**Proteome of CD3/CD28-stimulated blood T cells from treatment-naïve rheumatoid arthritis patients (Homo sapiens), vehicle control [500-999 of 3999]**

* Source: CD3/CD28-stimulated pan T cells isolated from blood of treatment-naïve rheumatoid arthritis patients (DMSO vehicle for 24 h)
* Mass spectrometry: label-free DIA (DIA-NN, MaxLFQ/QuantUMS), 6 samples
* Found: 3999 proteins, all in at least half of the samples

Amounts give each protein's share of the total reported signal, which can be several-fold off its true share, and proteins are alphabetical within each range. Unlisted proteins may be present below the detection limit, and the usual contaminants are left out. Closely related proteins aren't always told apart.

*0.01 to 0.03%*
gene	protein_id	description
AARS1	P49588	Alanine--tRNA ligase, cytoplasmic
ABCE1	P61221	ATP-binding cassette sub-family E member 1
ABCF2	Q9UG63	ATP-binding cassette sub-family F member 2
ACAA2	P42765	3-ketoacyl-CoA thiolase, mitochondrial
ACADVL	P49748	Very long-chain specific acyl-CoA dehydrogenase, mitochondrial
ACAT2	Q9BWD1	Acetyl-CoA acetyltransferase, cytosolic
ACTN2	P35609	Alpha-actinin-2
ACTR1A	P61163	Alpha-centractin
ADD3	Q9UEY8	Gamma-adducin
ADRM1	Q16186	Proteasomal ubiquitin receptor ADRM1
ADSL	P30566	Adenylosuccinate lyase
ADSS2	P30520	Adenylosuccinate synthetase isozyme 2
AGFG1	P52594	Arf-GAP domain and FG repeat-containing protein 1
AIMP1	Q12904	Aminoacyl tRNA synthase complex-interacting multifunctional protein 1
AIMP2	Q13155	Aminoacyl tRNA synthase complex-interacting multifunctional protein 2
AKR1B1	P15121	Aldo-keto reductase family 1 member B1
ALDH18A1	P54886	Delta-1-pyrroline-5-carboxylate synthase
ALDH9A1	P49189	4-trimethylaminobutyraldehyde dehydrogenase
ALOX5AP	P20292	Arachidonate 5-lipoxygenase-activating protein
ANP32E	Q9BTT0	Acidic leucine-rich nuclear phosphoprotein 32 family member E
ANXA7	P20073	Annexin A7
AP1B1	Q10567	AP-1 complex subunit beta-1
AP2M1	Q96CW1	AP-2 complex subunit mu
APEH	P13798	Acylamino-acid-releasing enzyme
API5	Q9BZZ5	Apoptosis inhibitor 5
APOOL	Q6UXV4	MICOS complex subunit MIC27
AQR	O60306	RNA helicase aquarius
ARCN1	P48444	Coatomer subunit delta
ARF4	P18085	ADP-ribosylation factor 4
ARF6	P62330	ADP-ribosylation factor 6
ARGLU1	Q9NWB6	Arginine and glutamate-rich protein 1
ARHGAP45	Q92619	Rho GTPase-activating protein 45
ARHGEF1	Q92888	Rho guanine nucleotide exchange factor 1
ARL8A	Q96BM9	ADP-ribosylation factor-like protein 8A
ARPC5	O15511	Actin-related protein 2/3 complex subunit 5
ATAD3A	Q9NVI7	ATPase family AAA domain-containing protein 3A
ATL3	Q6DD88	Atlastin-3
ATP1B3	P54709	Sodium/potassium-transporting ATPase subunit beta-3
ATP5F1E/ATP5F1EP2	P56381	ATP synthase F(1) complex subunit epsilon, mitochondrial
ATP5MF	P56134	ATP synthase F(0) complex subunit f, mitochondrial
ATPAF1	Q5TC12	ATP synthase mitochondrial F1 complex assembly factor 1
BCLAF1	Q9NYF8	Bcl-2-associated transcription factor 1
BIN2	Q9UBW5	Bridging integrator 2
BLMH	Q13867	Bleomycin hydrolase
BOP1	Q14137	Ribosome biogenesis protein BOP1
BRIX1	Q8TDN6	Ribosome biogenesis protein BRX1 homolog
BUB3	O43684	Mitotic checkpoint protein BUB3
BZW1	Q7L1Q6	eIF5-mimic protein 2
C19orf53	Q9UNZ5	Leydig cell tumor 10 kDa protein homolog
C1QBP	Q07021	Complement component 1 Q subcomponent-binding protein, mitochondrial
C4A	P0C0L4	Complement C4-A
CACYBP	Q9HB71	Calcyclin-binding protein
CAD	P27708	Multifunctional protein CAD
CAND1	Q86VP6	Cullin-associated NEDD8-dissociated protein 1
CAPG	P40121	Macrophage-capping protein
CAPN1	P07384	Calpain-1 catalytic subunit
CAPN2	P17655	Calpain-2 catalytic subunit
CAPRIN1	Q14444	Caprin-1
CAST	P20810	Calpastatin
CAT	P04040	Catalase
CBR1	P16152	Carbonyl reductase [NADPH] 1
CCAR2	Q8N163	Cell cycle and apoptosis regulator protein 2
CCR7	P32248	C-C chemokine receptor type 7
CD36	P16671	Platelet glycoprotein 4
CD3E	P07766	T-cell surface glycoprotein CD3 epsilon chain
CD47	Q08722	Leukocyte surface antigen CD47
CD48	P09326	CD48 antigen
CD5	P06127	T-cell surface glycoprotein CD5
CD53	P19397	Leukocyte surface antigen CD53
CD69	Q07108	Early activation antigen CD69
CDC37	Q16543	Hsp90 co-chaperone Cdc37
CDV3	Q9UKY7	Protein CDV3 homolog
CHCHD2	Q9Y6H1	Coiled-coil-helix-coiled-coil-helix domain-containing protein 2
CHCHD3	Q9NX63	MICOS complex subunit MIC19
CHLSN	Q9BRJ6	Protein cholesin
CHMP1A	Q9HD42	Charged multivesicular body protein 1a
CHMP2A	O43633	Charged multivesicular body protein 2a
CHMP4B	Q9H444	Charged multivesicular body protein 4b
CHORDC1	Q9UHD1	Cysteine and histidine-rich domain-containing protein 1
CHTOP	Q9Y3Y2	Chromatin target of PRMT1 protein
CIRBP	Q14011	Cold-inducible RNA-binding protein
CLIC1	O00299	Chloride intracellular channel protein 1
CNBP	P62633	CCHC-type zinc finger nucleic acid binding protein
CNDP2	Q96KP4	Cytosolic non-specific dipeptidase
CNN2	Q99439	Calponin-2
CNP	P09543	2',3'-cyclic-nucleotide 3'-phosphodiesterase
COPA	P53621	Coatomer subunit alpha
COPB1	P53618	Coatomer subunit beta
COPB2	P35606	Coatomer subunit beta'
COPG1	Q9Y678	Coatomer subunit gamma-1
COX6C	P09669	Cytochrome c oxidase subunit 6C
CPNE3	O75131	Copine-3
CPSF3	Q9UKF6	Cleavage and polyadenylation specificity factor subunit 3
CPSF6	Q16630	Cleavage and polyadenylation specificity factor subunit 6
CRYZ	Q08257	Quinone oxidoreductase
CSDE1	O75534	Cold shock domain-containing protein E1
CSE1L	P55060	Exportin-2
CSK	P41240	Tyrosine-protein kinase CSK
CSNK2A1	P68400	Casein kinase II subunit alpha
CTPS1	P17812	CTP synthase 1
CTSG	P08311	Cathepsin G
CUL3	Q13618	Cullin-3
CYB5R3	P00387	NADH-cytochrome b5 reductase 3
CYFIP2	Q96F07	Cytoplasmic FMR1-interacting protein 2
CYRIB	Q9NUQ9	CYFIP-related Rac1 interactor B
DAZAP1	Q96EP5	DAZ-associated protein 1
DBNL	Q9UJU6	Drebrin-like protein
DCTN1	Q14203	Dynactin subunit 1
DDB1	Q16531	DNA damage-binding protein 1
DDOST	P39656	Dolichyl-diphosphooligosaccharide--protein glycosyltransferase 48 kDa subunit
DDX1	Q92499	ATP-dependent RNA helicase DDX1
DDX19A	Q9NUU7	ATP-dependent RNA helicase DDX19A
DDX42	Q86XP3	ATP-dependent RNA helicase DDX42
DECR1	Q16698	2,4-dienoyl-CoA reductase [(3E)-enoyl-CoA-producing], mitochondrial
DGKA	P23743	Diacylglycerol kinase alpha
DHCR7	Q9UBM7	7-dehydrocholesterol reductase
DHRS7	Q9Y394	Dehydrogenase/reductase SDR family member 7
DHX38	Q92620	Pre-mRNA-splicing factor ATP-dependent RNA helicase PRP16
DIAPH1	O60610	Protein diaphanous homolog 1
DKC1	O60832	H/ACA ribonucleoprotein complex subunit DKC1
DLD	P09622	Dihydrolipoyl dehydrogenase, mitochondrial
DLST	P36957	Dihydrolipoyllysine-residue succinyltransferase component of 2-oxoglutarate dehydrogenase complex, mitochondrial
DNAJA2	O60884	DnaJ homolog subfamily A member 2
DNAJB1	P25685	DnaJ homolog subfamily B member 1
DNAJC3	Q13217	DnaJ homolog subfamily C member 3
DNAJC8	O75937	DnaJ homolog subfamily C member 8
DNMT1	P26358	DNA (cytosine-5)-methyltransferase 1
DRAP1	Q14919	Dr1-associated corepressor
DSP	P15924	Desmoplakin
DSTN	P60981	Destrin
DUT	P33316	Deoxyuridine 5'-triphosphate nucleotidohydrolase, mitochondrial
DYNC1H1	Q14204	Cytoplasmic dynein 1 heavy chain 1
EBNA1BP2	Q99848	Probable rRNA-processing protein EBP2
EDC3	Q96F86	Enhancer of mRNA-decapping protein 3
EDF1	O60869	Endothelial differentiation-related factor 1
EEF1B2	P24534	Elongation factor 1-beta
EFHD2	Q96C19	EF-hand domain-containing protein D2
EFTUD2	Q15029	116 kDa U5 small nuclear ribonucleoprotein component
EIF2S2	P20042	Eukaryotic translation initiation factor 2 subunit 2
EIF3D	O15371	Eukaryotic translation initiation factor 3 subunit D
EIF3E	P60228	Eukaryotic translation initiation factor 3 subunit E
EIF3I	Q13347	Eukaryotic translation initiation factor 3 subunit I
EIF3L	Q9Y262	Eukaryotic translation initiation factor 3 subunit L
EIF4A2	Q14240	Eukaryotic initiation factor 4A-II
EIF4B	P23588	Eukaryotic translation initiation factor 4B
EIF4E	P06730	Eukaryotic translation initiation factor 4E
EIF5B	O60841	Eukaryotic translation initiation factor 5B
EIF6	P56537	Eukaryotic translation initiation factor 6
ELANE	P08246	Neutrophil elastase
ELAVL1	Q15717	ELAV-like protein 1
EMC2	Q15006	ER membrane protein complex subunit 2
EMG1	Q92979	Ribosomal RNA small subunit methyltransferase NEP1
EML3	Q32P44	Echinoderm microtubule-associated protein-like 3
EML4	Q9HC35	Echinoderm microtubule-associated protein-like 4
ENO2	P09104	Gamma-enolase
EPPK1	P58107	Epiplakin
EPRS1	P07814	Bifunctional glutamate/proline--tRNA ligase
ERO1A	Q96HE7	ERO1-like protein alpha
ESD	P10768	S-formylglutathione hydrolase
ESYT1	Q9BSJ8	Extended synaptotagmin-1
ETF1	P62495	Eukaryotic peptide chain release factor subunit 1
ETFA	P13804	Electron transfer flavoprotein subunit alpha, mitochondrial
EVL	Q9UI08	Ena/VASP-like protein
FARSA	Q9Y285	Phenylalanine--tRNA ligase alpha subunit
FARSB	Q9NSD9	Phenylalanine--tRNA ligase beta subunit
FASN	P49327	Fatty acid synthase
FDPS	P14324	Farnesyl pyrophosphate synthase
FEN1	P39748	Flap endonuclease 1
FH	P07954	Fumarate hydratase, mitochondrial
FKBP3	Q00688	Peptidyl-prolyl cis-trans isomerase FKBP3
FKBP5	Q13451	Peptidyl-prolyl cis-trans isomerase FKBP5
FLII	Q13045	Protein flightless-1 homolog
FMNL1	O95466	Formin-like protein 1
FNBP1	Q96RU3	Formin-binding protein 1
FUBP1	Q96AE4	Far upstream element-binding protein 1
FYB1	O15117	FYN-binding protein 1
G3BP2	Q9UN86	Ras GTPase-activating protein-binding protein 2
G6PD	P11413	Glucose-6-phosphate 1-dehydrogenase
GAK	O14976	Cyclin-G-associated kinase
GALM	Q96C23	Galactose mutarotase
GANAB	Q14697	Neutral alpha-glucosidase AB
GAR1	Q9NY12	H/ACA ribonucleoprotein complex subunit 1
GART	P22102	Trifunctional purine biosynthetic protein adenosine-3
GCN1	Q92616	Stalled ribosome sensor GCN1
GDI1	P31150	Rab GDP dissociation inhibitor alpha
GET4	Q7L5D6	Golgi to ER traffic protein 4 homolog
GIMAP1	Q8WWP7	GTPase IMAP family member 1
GIT1	Q9Y2X7	ARF GTPase-activating protein GIT1
GLOD4	Q9HC38	Glyoxalase domain-containing protein 4
GLS	O94925	Glutaminase kidney isoform, mitochondrial
GNAI3	P08754	Guanine nucleotide-binding protein G(i) subunit alpha-3
GNB2	P62879	Guanine nucleotide-binding protein G(I)/G(S)/G(T) subunit beta-2
GOLGA3	Q08378	Golgin subfamily A member 3
GP1BB	P13224	Platelet glycoprotein Ib beta chain
GPATCH4	Q5T3I0	G patch domain-containing protein 4
GSPT1	P15170	Eukaryotic peptide chain release factor GTP-binding subunit ERF3A
GSR	P00390	Glutathione reductase, mitochondrial
GSTO1	P78417	Glutathione S-transferase omega-1
GSTP1	P09211	Glutathione S-transferase P
GTPBP4	Q9BZE4	GTP-binding protein 4
H1-0	P07305	Histone H1.0
HADH	Q16836	Hydroxyacyl-coenzyme A dehydrogenase, mitochondrial
HADHB	P55084	Trifunctional enzyme subunit beta, mitochondrial
HARS2	P49590	Histidine--tRNA ligase, mitochondrial
HDGF	P51858	Hepatoma-derived growth factor
HEATR1	Q9H583	HEAT repeat-containing protein 1
HM13	Q8TCT9	Signal peptide peptidase
HMGCS1	Q01581	Hydroxymethylglutaryl-CoA synthase, cytoplasmic
HNRNPH2	P55795	Heterogeneous nuclear ribonucleoprotein H2
HNRNPH3	P31942	Heterogeneous nuclear ribonucleoprotein H3
HSD17B10	Q99714	3-hydroxyacyl-CoA dehydrogenase type-2
HSD17B12	Q53GQ0	Very-long-chain 3-oxoacyl-CoA reductase
HUWE1	Q7Z6Z7	E3 ubiquitin-protein ligase HUWE1
HYOU1	Q9Y4L1	Hypoxia up-regulated protein 1
IARS1	P41252	Isoleucine--tRNA ligase, cytoplasmic
ICOS	Q9Y6W8	Inducible T-cell costimulator
IKZF3	Q9UKT9	Zinc finger protein Aiolos
IL16	Q14005	Pro-interleukin-16
ILK	Q13418	Scaffold protein ILK
INTS3	Q68E01	Integrator complex subunit 3
IPO7	O95373	Importin-7
IQGAP2	Q13576	Ras GTPase-activating-like protein IQGAP2
IRF4	Q15306	Interferon regulatory factor 4
JUNB	P17275	Transcription factor JunB
KCNAB2	Q13303	Voltage-gated potassium channel subunit beta-2
KPNA6	O60684	Importin subunit alpha-7
KPNB1	Q14974	Importin subunit beta-1
LAP3	P28838	Cytosol aminopeptidase
LARS1	Q9P2J5	Leucine--tRNA ligase, cytoplasmic
LASP1	Q14847	LIM and SH3 domain protein 1
LBR	Q14739	Delta(14)-sterol reductase LBR
LCP2	Q13094	Lymphocyte cytosolic protein 2
LHPP	Q9H008	Phospholysine phosphohistidine inorganic pyrophosphate phosphatase
LIMD2	Q9BT23	LIM domain-containing protein 2
LIMS1	P48059	LIM and senescent cell antigen-like-containing domain protein 1
LMAN1	P49257	Protein ERGIC-53
LMAN2	Q12907	Vesicular integral-membrane protein VIP36
LONP1	P36776	Lon protease homolog, mitochondrial
LRPPRC	P42704	Leucine-rich PPR motif-containing protein, mitochondrial
LSM4	Q9Y4Z0	U6 snRNA-associated Sm-like protein LSm4
LSP1	P33241	Lymphocyte-specific protein 1
LTA4H	P09960	Leukotriene A-4 hydrolase
LYAR	Q9NX58	Cell growth-regulating nucleolar protein
MACF1	Q9UPN3	Microtubule-actin cross-linking factor 1, isoforms 1/2/3/4/5
MAGOHB/MAGOH	Q96A72	Protein mago nashi homolog 2
MAP4	P27816	Microtubule-associated protein 4
MARS1	P56192	Methionine--tRNA ligase, cytoplasmic
MCM2	P49736	DNA replication licensing factor MCM2
MCM3	P25205	DNA replication licensing factor MCM3
MCM5	P33992	DNA replication licensing factor MCM5
MCM6	Q14566	DNA replication licensing factor MCM6
MCM7	P33993	DNA replication licensing factor MCM7
MOB1A	Q9H8S9	MOB kinase activator 1A
MRPS28	Q9Y2Q9	Small ribosomal subunit protein bS1m
MRTO4	Q9UKD2	mRNA turnover protein 4 homolog
MTA2	O94776	Metastasis-associated protein MTA2
MTHFD1	P11586	C-1-tetrahydrofolate synthase, cytoplasmic
MVP	Q14764	Major vault protein
MYO1G	B0I1T2	Unconventional myosin-Ig
NAA15	Q9BXJ9	N-alpha-acetyltransferase 15, NatA auxiliary subunit
NANS	Q9NR45	N-acetylneuraminate-9-phosphate synthase
NARS1	O43776	Asparagine--tRNA ligase, cytoplasmic
NAT10	Q9H0A0	RNA cytidine acetyltransferase
NCKAP1L	P55160	Nck-associated protein 1-like
NDUFB10	O96000	NADH dehydrogenase [ubiquinone] 1 beta subcomplex subunit 10
NDUFB9	Q9Y6M9	NADH dehydrogenase [ubiquinone] 1 beta subcomplex subunit 9
NDUFS5	O43920	NADH dehydrogenase [ubiquinone] iron-sulfur protein 5
NFKB1	P19838	Nuclear factor NF-kappa-B p105 subunit
NFKB2	Q00653	Nuclear factor NF-kappa-B p100 subunit
NHP2	Q9NX24	H/ACA ribonucleoprotein complex subunit 2
NMT1	P30419	Glycylpeptide N-tetradecanoyltransferase 1
NNT	Q13423	NAD(P) transhydrogenase, mitochondrial
NOLC1	Q14978	Nucleolar and coiled-body phosphoprotein 1
NOP2	P46087	28S rRNA (cytosine(4447)-C(5))-methyltransferase
NPEPPS	P55786	Puromycin-sensitive aminopeptidase
NUDCD1	Q96RS6	NudC domain-containing protein 1
NUMA1	Q14980	Nuclear mitotic apparatus protein 1
NUP214	P35658	Nuclear pore complex protein Nup214
NUP93	Q8N1F7	Nuclear pore complex protein Nup93
OGDH	Q02218	2-oxoglutarate dehydrogenase complex component E1
OLA1	Q9NTK5	Obg-like ATPase 1
PABPN1	Q86U42	Polyadenylate-binding protein 2
PARK7	Q99497	Parkinson disease protein 7
PARVB	Q9HBI1	Beta-parvin
PCNA	P12004	Proliferating cell nuclear antigen
PDAP1	Q13442	28 kDa heat- and acid-stable phosphoprotein
PDCD11	Q14690	Protein RRP5 homolog
PDHB	P11177	Pyruvate dehydrogenase E1 component subunit beta, mitochondrial
PDIA4	P13667	Protein disulfide-isomerase A4
PES1	O00541	Pescadillo homolog
PFKL	P17858	ATP-dependent 6-phosphofructokinase, liver type
PHB1	P35232	Prohibitin 1
PIK3CD	O00329	Phosphatidylinositol 4,5-bisphosphate 3-kinase catalytic subunit delta isoform
PIP4K2A	P48426	Phosphatidylinositol 5-phosphate 4-kinase type-2 alpha
PITPNB	P48739	Phosphatidylinositol transfer protein beta isoform
PLEKHO2	Q8TD55	Pleckstrin homology domain-containing family O member 2
PNN	Q9H307	Pinin
PPA1	Q15181	Inorganic pyrophosphatase
PPBP	P02775	Platelet basic protein
PPIF	P30405	Peptidyl-prolyl cis-trans isomerase F, mitochondrial
PPP2R2A	P63151	Serine/threonine-protein phosphatase 2A 55 kDa regulatory subunit B alpha isoform
PPP4C	P60510	Serine/threonine-protein phosphatase 4 catalytic subunit
PPP6C	O00743	Serine/threonine-protein phosphatase 6 catalytic subunit
PRF1	P14222	Perforin-1
PRKACB	P22694	cAMP-dependent protein kinase catalytic subunit beta
PRKAR1A	P10644	cAMP-dependent protein kinase type I-alpha regulatory subunit
PRKCB	P05771	Protein kinase C beta type
PRKCSH	P14314	Glucosidase 2 subunit beta
PRPF19	Q9UMS4	Pre-mRNA-processing factor 19
PRPF31	Q8WWY3	U4/U6 small nuclear ribonucleoprotein Prp31
PRPF8	Q6P2Q9	Pre-mRNA-processing-splicing factor 8
PRPS1	P60891	Ribose-phosphate pyrophosphokinase 1
PSIP1	O75475	PC4 and SFRS1-interacting protein
PSMA2	P25787	Proteasome subunit alpha type-2
PSMB3	P49720	Proteasome subunit beta type-3
PSMB4	P28070	Proteasome subunit beta type-4
PSMC1	P62191	26S proteasome regulatory subunit 4
PSMC2	P35998	26S proteasome regulatory subunit 7
PSMC3	P17980	26S proteasome regulatory subunit 6A
PSMC4	P43686	26S proteasome regulatory subunit 6B
PSMC6	P62333	26S proteasome regulatory subunit 10B
PSMD1	Q99460	26S proteasome non-ATPase regulatory subunit 1
PSMD11	O00231	26S proteasome non-ATPase regulatory subunit 11
PSMD12	O00232	26S proteasome non-ATPase regulatory subunit 12
PSMD2	Q13200	26S proteasome non-ATPase regulatory subunit 2
PSMD3	O43242	26S proteasome non-ATPase regulatory subunit 3
PSMD6	Q15008	26S proteasome non-ATPase regulatory subunit 6
PSMD7	P51665	26S proteasome non-ATPase regulatory subunit 7
PTPN1	P18031	Tyrosine-protein phosphatase non-receptor type 1
PURA	Q00577	Transcriptional activator protein Pur-alpha
RAB11B	Q15907	Ras-related protein Rab-11B
RAB1B	Q9H0U4	Ras-related protein Rab-1B
RAB5C	P51148	Ras-related protein Rab-5C
RAB8A	P61006	Ras-related protein Rab-8A
RAB8B	Q92930	Ras-related protein Rab-8B
RAC1	P63000	Ras-related C3 botulinum toxin substrate 1
RAD50	Q92878	DNA repair protein RAD50
RAE1	P78406	mRNA export factor RAE1
RALA	P11233	Ras-related protein Ral-A
RALY	Q9UKM9	RNA-binding protein Raly
RANBP1	P43487	Ran-specific GTPase-activating protein
RANBP2	P49792	E3 SUMO-protein ligase RanBP2
RANGAP1	P46060	Ran GTPase-activating protein 1
RARS1	P54136	Arginine--tRNA ligase, cytoplasmic
RASAL3	Q86YV0	RAS protein activator like-3
RASSF2	P50749	Ras association domain-containing protein 2
RBBP7	Q16576	Histone-binding protein RBBP7
RBM25	P49756	RNA-binding protein 25
RBM39	Q14498	RNA-binding protein 39
RCC1	P18754	Regulator of chromosome condensation
RCC2	Q9P258	Protein RCC2
RECQL	P46063	ATP-dependent DNA helicase Q1
REEP5	Q00765	Receptor expression-enhancing protein 5
RFC4	P35249	Replication factor C subunit 4
RNF213	Q63HN8	E3 ubiquitin-protein ligase RNF213
RNPS1	Q15287	RNA-binding protein with serine-rich domain 1
RPA1	P27694	Replication protein A 70 kDa DNA-binding subunit
RPL22L1	Q6P5R6	Ribosomal protein eL22-like
RPL36AL	Q969Q0	Ribosomal protein eL42-like
RPN2	P04844	Dolichyl-diphosphooligosaccharide--protein glycosyltransferase subunit 2
RPS12	P25398	Small ribosomal subunit protein eS12
RPS21	P63220	Small ribosomal subunit protein eS21
RRP7A	Q9Y3A4	Ribosomal RNA-processing protein 7 homolog A
RRP9	O43818	U3 small nucleolar RNA-interacting protein 2
RTCB	Q9Y3I0	RNA-splicing ligase RtcB homolog
RTN3	O95197	Reticulon-3
RUVBL1	Q9Y265	RuvB-like 1
S100A4	P26447	Protein S100-A4
S100A9	P06702	Protein S100-A9
SACM1L	Q9NTJ5	Phosphatidylinositol-3-phosphatase SAC1
SAFB2	Q14151	Scaffold attachment factor B2
SAP18	O00422	Histone deacetylase complex subunit SAP18
SARNP	P82979	SAP domain-containing ribonucleoprotein
SARS1	P49591	Serine--tRNA ligase, cytoplasmic
SATB1	Q01826	DNA-binding protein SATB1
SBDS	Q9Y3A5	Ribosome maturation protein SBDS
SCAMP3	O14828	Secretory carrier-associated membrane protein 3
SDHB	P21912	Succinate dehydrogenase [ubiquinone] iron-sulfur subunit, mitochondrial
SEC61A1	P61619	Protein transport protein Sec61 subunit alpha isoform 1
SEC61B	P60468	Protein transport protein Sec61 subunit beta
SELENOH	Q8IZQ5	Selenoprotein H
SEPTIN1	Q8WYJ6	Septin-1
SERF2	P84101	Small EDRK-rich factor 2
SF1	Q15637	Splicing factor 1
SF3A1	Q15459	Splicing factor 3A subunit 1
SF3A2	Q15428	Splicing factor 3A subunit 2
SF3A3	Q12874	Splicing factor 3A subunit 3
SF3B1	O75533	Splicing factor 3B subunit 1
SF3B2	Q13435	Splicing factor 3B subunit 2
SF3B3	Q15393	Splicing factor 3B subunit 3
SF3B6	Q9Y3B4	Splicing factor 3B subunit 6
SFXN1	Q9H9B4	Sideroflexin-1
SH3BP1	Q9Y3L3	SH3 domain-binding protein 1
SH3KBP1	Q96B97	SH3 domain-containing kinase-binding protein 1
SHMT2	P34897	Serine hydroxymethyltransferase, mitochondrial
SLC25A11	Q02978	Mitochondrial 2-oxoglutarate/malate carrier protein
SLC3A2	P08195	Amino acid transporter heavy chain SLC3A2
SLC7A5	Q01650	Large neutral amino acids transporter small subunit 1
SLIRP	Q9GZT3	SRA stem-loop-interacting RNA-binding protein, mitochondrial
SMAP	O00193	Small acidic protein
SMARCA5	O60264	SWI/SNF-related matrix-associated actin-dependent regulator of chromatin subfamily A member 5
SMARCC2	Q8TAQ2	SWI/SNF complex subunit SMARCC2
SMC1A	Q14683	Structural maintenance of chromosomes protein 1A
SMC3	Q9UQE7	Structural maintenance of chromosomes protein 3
SMNDC1	O75940	Survival of motor neuron-related-splicing factor 30
SMYD5	Q6GMV2	Protein-lysine N-trimethyltransferase SMYD5
SNRNP40	Q96DI7	U5 small nuclear ribonucleoprotein 40 kDa protein
SNRNP70	P08621	U1 small nuclear ribonucleoprotein 70 kDa
SNRPA	P09012	U1 small nuclear ribonucleoprotein A
SNRPA1	P09661	U2 small nuclear ribonucleoprotein A'
SNRPB2	P08579	U2 small nuclear ribonucleoprotein B''
SNRPE	P62304	Small nuclear ribonucleoprotein E
SNRPGP15/SNRPG	A8MWD9	Putative small nuclear ribonucleoprotein G-like protein 15
SNU13	P55769	NHP2-like protein 1
SNX2	O60749	Sorting nexin-2
SNX6	Q9UNH7	Sorting nexin-6
SOD1	P00441	Superoxide dismutase [Cu-Zn]
SPCS2	Q15005	Signal peptidase complex subunit 2
SPCS3	P61009	Signal peptidase complex subunit 3
SPOUT1	Q5T280	28S rRNA (uridine-N(3))-methyltransferase
SPTBN1	Q01082	Spectrin beta chain, non-erythrocytic 1
SRM	P19623	Spermidine synthase
SRP68	Q9UHB9	Signal recognition particle subunit SRP68
SRP72	O76094	Signal recognition particle subunit SRP72
SRPRB	Q9Y5M8	Signal recognition particle receptor subunit beta
SRRM2	Q9UQ35	Serine/arginine repetitive matrix protein 2
SRRT	Q9BXP5	Serrate RNA effector molecule homolog
SRSF10	O75494	Serine/arginine-rich splicing factor 10
SRSF6	Q13247	Serine/arginine-rich splicing factor 6
SSR3	Q9UNL2	Translocon-associated protein subunit gamma
SSRP1	Q08945	FACT complex subunit SSRP1
ST13	P50502	Hsc70-interacting protein
STAT3	P40763	Signal transducer and activator of transcription 3
STK10	O94804	Serine/threonine-protein kinase 10
STK24	Q9Y6E0	Serine/threonine-protein kinase 24
STT3B	Q8TCJ2	Dolichyl-diphosphooligosaccharide--protein glycosyltransferase subunit STT3B
STX4	Q12846	Syntaxin-4
STXBP2	Q15833	Syntaxin-binding protein 2
SUCLA2	Q9P2R7	Succinate--CoA ligase [ADP-forming] subunit beta, mitochondrial
SUCLG1	P53597	Succinate--CoA ligase [ADP/GDP-forming] subunit alpha, mitochondrial
SUPT16H	Q9Y5B9	FACT complex subunit SPT16
SUPT6H	Q7KZ85	Transcription elongation factor SPT6
SURF4	O15260	Surfeit locus protein 4
TAF15	Q92804	TATA-binding protein-associated factor 2N
TAP1	Q03518	Antigen peptide transporter 1
TAP2	Q03519	Antigen peptide transporter 2
TARDBP	Q13148	TAR DNA-binding protein 43
TBCB	Q99426	Tubulin-folding cofactor B
TBL3	Q12788	Transducin beta-like protein 3
TCEA1	P23193	Transcription elongation factor A protein 1
TCERG1	O14776	Transcription elongation regulator 1
TECR	Q9NZ01	Very-long-chain enoyl-CoA reductase
TES	Q9UGI8	Testin
TFAM	Q00059	Transcription factor A, mitochondrial
TFRC	P02786	Transferrin receptor protein 1
THRAP3	Q9Y2W1	Thyroid hormone receptor-associated protein 3
THUMPD1	Q9NXG2	THUMP domain-containing protein 1
TMED10	P49755	Transmembrane emp24 domain-containing protein 10
TMED2	Q15363	Transmembrane emp24 domain-containing protein 2
TMEM43	Q9BTV4	Transmembrane protein 43
TMSB4X	P62328	Thymosin beta-4
TMX1	Q9H3N1	Thioredoxin-related transmembrane protein 1
TNFAIP8	O95379	Tumor necrosis factor alpha-induced protein 8
TOMM40	O96008	Mitochondrial import receptor subunit TOM40 homolog
TOMM70	O94826	Mitochondrial import receptor subunit TOM70
TOP1	P11387	DNA topoisomerase 1
TOP2B	Q02880	DNA topoisomerase 2-beta
TOR1AIP1	Q5JTV8	Torsin-1A-interacting protein 1
TPR	P12270	Nucleoprotein TPR
TRIM25	Q14258	E3 ubiquitin/ISG15 ligase TRIM25
TSFM	P43897	Elongation factor Ts, mitochondrial
TSPO	P30536	Translocator protein
TSR1	Q2NL82	Pre-rRNA-processing protein TSR1 homolog
U2AF1	Q01081	Splicing factor U2AF 35 kDa subunit
UBA2	Q9UBT2	SUMO-activating enzyme subunit 2
UBA6	A0AVT1	Ubiquitin-like modifier-activating enzyme 6
UBAP2L	Q14157	Ubiquitin-associated protein 2-like
UBE2D3	P61077	Ubiquitin-conjugating enzyme E2 D3
UBE2M	P61081	NEDD8-conjugating enzyme Ubc12
UBE2V1	Q13404	Ubiquitin-conjugating enzyme E2 variant 1
UBR4	Q5T4S7	E3 ubiquitin-protein ligase UBR4
UBTF	P17480	Nucleolar transcription factor 1
UGGT1	Q9NYU2	UDP-glucose:glycoprotein glucosyltransferase 1
UGP2	Q16851	UTP--glucose-1-phosphate uridylyltransferase
UQCRC2	P22695	Cytochrome b-c1 complex subunit 2, mitochondrial
UQCRFS1	P47985	Cytochrome b-c1 complex subunit Rieske, mitochondrial
USP14	P54578	Ubiquitin carboxyl-terminal hydrolase 14
USP5	P45974	Ubiquitin carboxyl-terminal hydrolase 5
VARS1	P26640	Valine--tRNA ligase
VASP	P50552	Vasodilator-stimulated phosphoprotein
WAS	P42768	Actin nucleation-promoting factor WAS
WDR12	Q9GZL7	Ribosome biogenesis protein WDR12
XPO1	O14980	Exportin-1
XPO5	Q9HAV4	Exportin-5
XRN2	Q9H0D6	5'-3' exoribonuclease 2
YARS1	P54577	Tyrosine--tRNA ligase, cytoplasmic
YWHAQ	P27348	14-3-3 protein theta
ZAP70	P43403	Tyrosine-protein kinase ZAP-70
ZC3HAV1	Q7Z2W4	Zinc finger CCCH-type antiviral protein 1
ZNF207	O43670	BUB3-interacting and GLEBS motif-containing protein ZNF207